Title: Cct4 (T-complex protein 1 subunit delta) in Mus musculus (entries 1 to 284 of 569)

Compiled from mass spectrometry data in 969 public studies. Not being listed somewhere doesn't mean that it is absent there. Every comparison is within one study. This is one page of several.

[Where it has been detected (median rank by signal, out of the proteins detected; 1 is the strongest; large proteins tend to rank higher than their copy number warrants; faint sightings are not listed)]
spermatocytes	#29 of 7000 (1 study)
blood progenitor cells	#48 of 8300 (1 study)
mini-oocytes	#44 of 6000 (1 study)
activated splenocytes	#42 of 5000 (1 study)
round spermatids	#52 of 6100 (2 studies, 25 to 80)
spermatogonia	#60 of 5900 (2 studies, 46 to 74)
embryo head	#67 of 7400 (1 study)
somites	#69 of 7500 (1 study)
activated CD4+ T cells	#58 of 4600 (2 studies, 56 to 60)
anterior presomitic mesoderm	#74 of 7500 (1 study)
gastruloids	#61 of 5000 (1 study)
E0771 cells	#67 of 6000 (1 study)
B16-F10 cells	#75 of 7400 (1 study)
NSC-34 cells	#72 of 6300 (1 study)
lung adenocarcinoma cells	#70 of 5500 (1 study)
MH22a cells	#77 of 6300 (1 study)
posterior presomitic mesoderm	#84 of 7400 (1 study)
testis	#72 of 4800 (10 studies, middle half 58 to 100)
Hoxb8-FL cells	#53 of 2600 (1 study)
LM3 cells	#82 of 5800 (1 study)
cortical neurons (Mus musculus with West Nile virus)	#76 of 4800 (1 study)
head	#85 of 5800 (1 study)
MPC3 cells	#57 of 2500 (1 study)
muscle satellite cells	#61 of 2700 (1 study)
neocortex	#86 of 5100 (1 study)
preCFU-E bone marrow progenitors	#84 of 4400 (1 study)
LLC cells	#97 of 5500 (1 study)
cytotoxic T cells	#110 of 6600 (5 studies, 93 to 190)
Th17 cells	#94 of 4600 (2 studies, 67 to 120)
Ba/F3 cells	#98 of 4900 (3 studies, 76 to 130)
reticulocytes	#64 of 2000 (1 study)
lymph node T cells	#120 of 7000 (1 study)
iKras PDAC cells	#110 of 5100 (1 study)
preMegE bone marrow progenitors	#100 of 4200 (1 study)
T-cell blasts	#100 of 4100 (1 study)
Pfa1 cells	#100 of 4100 (1 study)
retinal progenitor cells	#120 of 4700 (1 study)
naive CD4+ T cells	#100 of 3500 (4 studies, 77 to 220)
NIH-3T3 cells	#110 of 4300 (9 studies, middle half 96 to 170)
lung tumor	#120 of 5000 (2 studies, 91 to 150)
naive CD8+ T cells	#120 of 4700 (2 studies, 56 to 180)
fibroblasts	#140 of 6400 (2 studies, 110 to 170)
tail tendon	#85 of 2300 (1 study)
embryonic stem cells	#120 of 4900 (26 studies, middle half 76 to 160)
RIL-175 cells	#77 of 1900 (1 study)
KPK cells	#110 of 3700 (1 study)
embryonic cerebral cortex	#140 of 6200 (2 studies, 110 to 180)
induced regulatory T cells	#110 of 3800 (1 study)
N9 microglia	#140 of 6300 (1 study)
Th2 cells	#150 of 7200 (2 studies, 48 to 260)
bone marrow pro/pre-B cells	#120 of 4200 (1 study)
CD8+ T cells	#150 of 6500 (15 studies, middle half 82 to 220)
B16 cells	#140 of 5600 (1 study)
skin fibroblasts	#140 of 5400 (1 study)
fetal liver HSPCs	#110 of 3800 (1 study)
sperm	#120 of 4200 (3 studies, 110 to 190)
CT26 cells	#89 of 2100 (1 study)
ML-1 cells	#160 of 7000 (1 study)
spinal cord neural stem cells	#140 of 5400 (1 study)
MEF cells	#140 of 5100 (1 study)
preosteoclasts	#150 of 5600 (1 study)
kidney medullary cells	#130 of 4200 (1 study)
CLU177 cells	#130 of 4100 (1 study)
immortalized macrophages	#120 of 3400 (2 studies, 85 to 150)
lung fibroblasts	#170 of 7100 (1 study)
pluripotent stem cells	#170 of 7000 (1 study)
AML cells	#150 of 5600 (1 study)
T cells	#150 of 5100 (4 studies, 93 to 190)
lens fiber cells	#100 of 2300 (1 study)
activated B cells	#190 of 7800 (2 studies, 87 to 290)
cortical cultures (Mus musculus with Human alphaherpesvirus 1)	#140 of 4100 (1 study)
thymus	#190 of 7800 (3 studies, 120 to 280)
neural progenitor cells	#110 of 2400 (3 studies, 90 to 130)
cardiac endothelial cells	#100 of 2100 (1 study)
NCU10K cells	#130 of 3600 (1 study)
BV-2 cells	#180 of 6000 (5 studies, 110 to 270)
hepatoma cells	#210 of 8600 (1 study)
spleen B cells	#170 of 5900 (2 studies, 140 to 200)
IMG microglial cells	#200 of 7700 (2 studies, 160 to 230)
blastocyst	#150 of 4200 (5 studies, 110 to 700)
MutuDC cells	#180 of 6400 (1 study)
tenocytes	#180 of 6200 (1 study)
bEnd.3 cells	#170 of 5300 (2 studies, 120 to 220)
full-grown oocytes	#130 of 3200 (2 studies, 73 to 190)
RAW264.7 cells (Mus musculus with Streptococcus suis)	#130 of 2800 (1 study)
Neuro-2a cells	#170 of 5200 (4 studies, 120 to 230)
mIMCD-3 cells	#170 of 5100 (2 studies, 140 to 210)
spleen T cells	#140 of 3300 (1 study)
germinal vesicle oocytes	#150 of 3800 (2 studies, 130 to 180)
Y1 cells	#150 of 3400 (1 study)
pulmonary artery smooth muscle cells	#120 of 2200 (1 study)
B cells	#200 of 6000 (3 studies, 150 to 260)
pancreatic cancer organoids	#190 of 5100 (1 study)
neuroblastoma tumor	#240 of 8200 (2 studies, 190 to 290)
pericytes	#190 of 5000 (1 study)
cortical neurons	#180 of 4900 (9 studies, middle half 110 to 210)
lens	#150 of 3100 (2 studies, 120 to 180)
C2C12 cells	#230 of 7200 (1 study)
leukemia stem cells	#210 of 6100 (2 studies, 200 to 220)
ovary	#230 of 6900 (2 studies, 220 to 230)
BMA3.1A7 cells	#200 of 5500 (1 study)
lung tumor-derived cells	#120 of 1800 (1 study)
embryonic fibroblasts	#190 of 4800 (26 studies, middle half 110 to 240)
activated T cells	#130 of 2300 (1 study)
CGR8 cells	#220 of 6000 (1 study)
TtT/GF cells	#130 of 2000 (1 study)
neural stem cells	#180 of 3600 (4 studies, 54 to 180)
natural killer cells	#200 of 4600 (2 studies, 160 to 240)
cortico-hippocampal neurons	#180 of 3800 (1 study)
cortical astrocytes	#190 of 3900 (2 studies, 170 to 200)
blood basophils	#180 of 3700 (1 study)
CD4+ T cells	#240 of 6100 (9 studies, middle half 130 to 260)
primary neurons	#220 of 5000 (2 studies, 180 to 250)
hippocampal neurons	#260 of 7300 (2 studies, 180 to 340)
intestinal organoids	#210 of 4600 (3 studies, 140 to 370)
cancer-associated fibroblasts	#230 of 5500 (1 study)
dendritic cells	#73 of 560 (1 study)
dorsal root ganglion	#280 of 7900 (3 studies, 220 to 340)
Hoxb8 progenitor cells	#220 of 4800 (1 study)
nucleus pulposus	#200 of 4300 (1 study)
lymph node fibroblastic reticular cells	#170 of 2800 (1 study)
AML12 cells	#210 of 4100 (3 studies, 130 to 360)
J774A.1 macrophages	#32 of 98 (1 study)
Pfa1 embryonic fibroblasts	#140 of 1900 (1 study)
8-cell embryo	#150 of 1900 (4 studies, 120 to 400)
oocytes	#150 of 2000 (9 studies, middle half 110 to 200)
alveolar type 2 cells	#210 of 3700 (1 study)
peripheral nerve	#190 of 2900 (1 study)
neural retina	#280 of 6200 (2 studies, 260 to 290)
osteoclasts	#200 of 3400 (1 study)
embryo	#270 of 5400 (2 studies, 43 to 490)
bone marrow monocytes	#230 of 4100 (1 study)
C2C12 myoblasts	#150 of 1700 (1 study)
3T3-L1 adipocytes	#200 of 3000 (1 study)
cortical projection neurons	#140 of 1400 (1 study)
primary myoblasts	#260 of 5000 (2 studies, 220 to 300)
mixed forebrain culture	#210 of 3300 (1 study)
reprogrammed hepatocytes	#230 of 3800 (1 study)
distal colon	#290 of 6000 (1 study)
hepatocellular carcinoma tumor	#120 of 1100 (1 study)
hematopoietic progenitor cells	#310 of 6600 (1 study)
J774A.1 cells	#220 of 3200 (2 studies, 170 to 260)
bone marrow neutrophils	#240 of 3700 (4 studies, 210 to 520)
proximal colon	#300 of 5900 (1 study)
prefrontal cortex	#290 of 5600 (4 studies, 200 to 600)
ventral tegmental area	#220 of 3200 (1 study)
cultured hippocampal neurons	#260 of 4400 (1 study)
Hepa 1-6 cells	#310 of 6100 (2 studies, 230 to 400)
spleen	#310 of 6100 (13 studies, middle half 280 to 380)
spinal cord macrophages	#370 of 8400 (1 study)
PMJ2-R cells	#81 of 370 (1 study)
4-cell embryo	#180 of 1700 (4 studies, 130 to 420)
pancreatic islets	#320 of 5500 (7 studies, 150 to 520)
pre-B cells	#230 of 3000 (2 studies, 110 to 360)
2-cell embryo	#190 of 1800 (2 studies, 180 to 190)
femur	#350 of 6200 (1 study)
metaphase II oocytes	#180 of 1600 (1 study)
1-cell embryo	#200 of 2000 (2 studies, 190 to 210)
spinal cord stem cell cultures	#310 of 4900 (1 study)
RAW264.7 cells	#270 of 3800 (6 studies, 190 to 400)
hippocampal slice culture	#190 of 1800 (1 study)
paw skin	#370 of 6900 (2 studies, 360 to 380)
forearm bone	#360 of 6400 (1 study)
cardiac outflow tract	#350 of 6200 (1 study)
monocytic MDSCs	#190 of 1900 (1 study)
KP-1 cells	#270 of 3600 (1 study)
thalamus	#320 of 5200 (2 studies, 210 to 440)
cortical thymic epithelial cells	#240 of 2900 (1 study)
small cell lung cancer cells	#340 of 5700 (1 study)
γδT17 cells	#350 of 6100 (1 study)
pancreatic epithelial cells	#330 of 5400 (1 study)
gastric epithelial cells	#300 of 4400 (1 study)
pancreatic cancer cells	#390 of 7100 (1 study)
mast cells	#380 of 6600 (1 study)
peritoneal exudate cells	#330 of 4700 (1 study)
granulosa cells	#270 of 3200 (1 study)
embryonic heart ventricle	#110 of 500 (1 study)
liver endothelial cells	#310 of 4100 (1 study)
calvarial osteoblasts	#340 of 4800 (1 study)
olfactory bulb	#300 of 3600 (3 studies, 210 to 490)
lung neutrophils	#320 of 4000 (2 studies, 290 to 340)
retina	#280 of 3000 (16 studies, middle half 180 to 350)
muscle	#300 of 3500 (3 studies, 270 to 390)
cultured microglia	#420 of 7000 (1 study)
pelvis	#400 of 6100 (1 study)
diaphragm	#400 of 6100 (1 study)
marginal zone B cells	#360 of 4900 (1 study)
splenic marginal zone B cells	#360 of 4900 (1 study)
back skin	#310 of 3600 (1 study)
brainstem	#370 of 5000 (2 studies, 260 to 490)
forebrain	#360 of 4700 (2 studies, 290 to 440)
bone marrow-derived macrophages	#320 of 3600 (13 studies, middle half 190 to 380)
alveolar macrophages	#340 of 4000 (1 study)
EpH4 cells	#230 of 1800 (1 study)
forepaw	#330 of 3500 (1 study)
morula	#270 of 2400 (4 studies, 130 to 750)
sublingual gland	#350 of 3900 (1 study)
lineage-negative bone marrow cells	#350 of 4000 (1 study)
suprachiasmatic nucleus	#220 of 1500 (1 study)
peritoneal mast cells	#380 of 4700 (1 study)
bone marrow-derived dendritic cells (Mus musculus with Murine coronavirus)	#280 of 2600 (1 study)
cerebral cortex	#380 of 4400 (16 studies, middle half 280 to 470)
spinal cord	#320 of 3300 (6 studies, 190 to 580)
brain	#380 of 4400 (47 studies, middle half 290 to 520)
submandibular gland	#350 of 3900 (1 study)
podocytes	#420 of 5500 (2 studies, 340 to 500)
forebrain excitatory neurons	#390 of 4700 (1 study)
thoracic aorta	#520 of 7900 (1 study)
right atrium	#440 of 5500 (2 studies, 280 to 600)
type II pneumocytes	#240 of 1600 (1 study)
liver sinusoidal endothelial cells	#480 of 6500 (1 study)
mammary tumor cells	#310 of 2800 (2 studies, 100 to 520)
Hoxb8-derived macrophages	#430 of 5100 (2 studies, 360 to 500)
muscle stem cells	#460 of 5900 (2 studies, 360 to 570)
C2C12 myotubes	#370 of 3700 (4 studies, 210 to 650)
lung	#440 of 5000 (21 studies, middle half 380 to 620)
inhibitory forebrain neurons	#380 of 3800 (1 study)
jejunum	#420 of 4500 (4 studies, 270 to 780)
left atrium	#450 of 5300 (2 studies, 280 to 620)
GT1-7 cells	#380 of 3700 (1 study)
glomerulus	#400 of 4200 (5 studies, 290 to 1100)
small intestine	#480 of 6000 (2 studies, 440 to 540)
colon epithelial cells	#430 of 4700 (5 studies, 76 to 550)
late 2-cell embryo	#460 of 5200 (2 studies, 430 to 480)
bone marrow inflammatory monocytes	#520 of 6700 (1 study)
colon	#360 of 3300 (12 studies, middle half 280 to 410)
calvaria	#430 of 4600 (1 study)
bone marrow-derived dendritic cells	#350 of 2900 (2 studies, 300 to 390)
cecum	#420 of 4200 (1 study)
immortalized bone marrow-derived macrophages	#430 of 4400 (5 studies, 100 to 510)
late 1-cell embryo	#480 of 5200 (2 studies, 460 to 500)
MII oocytes	#400 of 3800 (4 studies, 200 to 510)
colon crypt stem cells	#260 of 1600 (1 study)
sciatic nerve	#490 of 5500 (6 studies, 170 to 670)
adipose tissue	#540 of 6500 (1 study)
hippocampus	#430 of 4100 (48 studies, middle half 340 to 510)
bone marrow	#350 of 2600 (5 studies, 280 to 470)
corpus callosum	#490 of 5100 (2 studies, 360 to 630)
striatum	#470 of 4700 (11 studies, middle half 420 to 540)
kidney glomerulus	#660 of 8800 (1 study)
peritoneal macrophages	#580 of 6800 (1 study)
macrophages	#530 of 5500 (2 studies, 450 to 610)
nucleus accumbens	#300 of 1700 (4 studies, 260 to 440)
cochlea	#260 of 1300 (1 study)
colon epithelium (Mus musculus with Citrobacter rodentium)	#580 of 6300 (1 study)
MC3T3 cells	#160 of 480 (1 study)
LSK hematopoietic stem and progenitor cells	#280 of 1500 (1 study)
ileum	#300 of 1600 (3 studies, 240 to 560)
cerebellum	#450 of 3500 (12 studies, middle half 400 to 560)
Paneth cells	#510 of 4600 (1 study)
hypothalamus	#480 of 3900 (9 studies, middle half 310 to 590)
splenic CD4+ T cells	#310 of 1700 (1 study)
Hoxb8-derived neutrophils	#480 of 3900 (1 study)
colon (Mus musculus with Citrobacter rodentium)	#530 of 4700 (1 study)
glomeruli	#770 of 9700 (1 study)
colon absorptive progenitor cells	#320 of 1600 (1 study)
MIN6 cells	#590 of 5600 (2 studies, 380 to 790)
liver	#530 of 4500 (96 studies, middle half 430 to 710)
intestinal epithelial cells	#680 of 7300 (1 study)
oocytes and preimplantation embryos	#410 of 2600 (1 study)
hematopoietic stem cells	#310 of 1500 (3 studies, 180 to 430)
blood myeloid cells	#620 of 6000 (1 study)
gonadal white adipocytes	#710 of 7600 (1 study)
stomach	#710 of 7700 (3 studies, 560 to 750)
cortical cultures	#420 of 2700 (2 studies, 170 to 670)
epididymal white adipose tissue	#570 of 4800 (5 studies, 210 to 890)
glomerular endothelial cells	#520 of 4000 (1 study)
medial prefrontal cortex	#410 of 2400 (1 study)
hippocampal CA pyramidal cell layer	#510 of 3800 (1 study)
kidney	#580 of 4800 (28 studies, middle half 470 to 720)
microglia	#630 of 5600 (10 studies, middle half 490 to 1000)
pancreas	#590 of 4800 (4 studies, 380 to 710)
heart left ventricle	#430 of 2500 (8 studies, middle half 320 to 540)
abscess interface (Mus musculus with Staphylococcus aureus)	#400 of 2200 (1 study)
myeloid-derived suppressor cells	#160 of 340 (1 study)
bone marrow stromal cells	#250 of 800 (1 study)
bone marrow-derived macrophages (Mus musculus with Mycobacterium avium)	#400 of 2100 (1 study)
frontal cortex	#580 of 4200 (3 studies, 550 to 590)
mesangial cells	#520 of 3500 (1 study)
colon secretory progenitor cells	#300 of 1100 (1 study)
splenic red pulp macrophages	#720 of 6400 (1 study)
large intestine	#760 of 7300 (1 study)
lacrimal gland	#340 of 1500 (1 study)
colon tuft cells	#260 of 830 (1 study)